## Caenorhabditis elegans snu-23 (Putative zinc finger matrin-type protein snu-23) [P34670]

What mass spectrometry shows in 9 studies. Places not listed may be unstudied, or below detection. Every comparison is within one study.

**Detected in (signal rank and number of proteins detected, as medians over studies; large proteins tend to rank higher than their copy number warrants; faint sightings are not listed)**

• whole organism — no. 2700 of 4800 (4 studies, 2500 to 3500)
• whole body — no. 3000 of 5300 (3 studies, 3000 to 3100)
• whole animal — no. 3700 of 6000 (1 study)
• L4 larva — no. 3800 of 6000 (1 study)

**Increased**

• day 5 vs day 1 of adulthood, wild type — whole adult C. elegans worms — 2.2x (n=4)